Title: Equus caballus CCT8 (T-complex protein 1 subunit theta) [F6ZQE2]

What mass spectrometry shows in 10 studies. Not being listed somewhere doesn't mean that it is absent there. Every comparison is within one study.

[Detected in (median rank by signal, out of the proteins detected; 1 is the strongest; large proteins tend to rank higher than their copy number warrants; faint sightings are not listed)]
  myofibroblasts — rank 180 of 3200 (1 study)
  seminal plasma — rank 87 of 550 (1 study)
  yolk sac fluid — rank 96 of 660 (1 study)
  endometrium — rank 200 of 2000 (1 study)
  right ventricle — rank 310 of 4600 (1 study)
  uterine fluid — rank 110 of 360 (1 study)
  common digital extensor tendon — rank 430 of 3800 (1 study)
  superficial digital flexor tendon — rank 480 of 4600 (1 study)
  dental pulp — rank 220 of 880 (1 study)
  deep digital flexor tendon — rank 480 of 3900 (1 study)
  right atrium — rank 540 of 3900 (2 studies, 250 to 820)
  left atrium — rank 570 of 3100 (3 studies, 290 to 830)
  left ventricle — rank 620 of 3600 (2 studies, 360 to 890)
  articular cartilage — rank 690 of 3000 (1 study)